== cnep-1, CTD nuclear envelope phosphatase 1 homolog, Caenorhabditis elegans ==

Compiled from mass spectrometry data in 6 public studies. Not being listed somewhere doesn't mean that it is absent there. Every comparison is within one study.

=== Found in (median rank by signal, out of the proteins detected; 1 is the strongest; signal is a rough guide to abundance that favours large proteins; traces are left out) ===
- whole organism | #2200 of 5300 (1 study)
- young adult | #2800 of 5200 (2 studies, 2700 to 2900)
- L4 larva | #4100 of 6000 (1 study)

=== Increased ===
- insoluble protein aggregates from Caenorhabditis elegans | day 6 vs day 0, wild type | 1.7-fold (n=3)
- whole adult Caenorhabditis elegans worms fed E. coli HT115 | adult day 12 vs adult day 2, both control RNAi | 5.6-fold (n=5)